== Xenopus tropicalis serbp1 (SERPINE1 mRNA binding protein 1) ==

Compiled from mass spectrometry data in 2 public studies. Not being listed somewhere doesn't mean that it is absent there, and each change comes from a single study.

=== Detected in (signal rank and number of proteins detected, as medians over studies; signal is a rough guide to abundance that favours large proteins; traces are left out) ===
- toe tip: no. 410 of 2300 (1 study)
- toe tip with claw: no. 520 of 2100 (1 study)
- embryo: no. 680 of 1900 (1 study)
- back skin: no. 760 of 2100 (1 study)

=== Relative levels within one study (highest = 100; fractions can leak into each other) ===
- toe tip 100, toe tip with claw 84, back skin 37

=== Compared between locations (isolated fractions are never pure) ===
- clawless outer toe tips vs back skin [Xenopus tropicalis]: 2.5× higher (n=3)
- clawed inner toe tips vs back skin [Xenopus tropicalis]: 2.1× higher (n=3)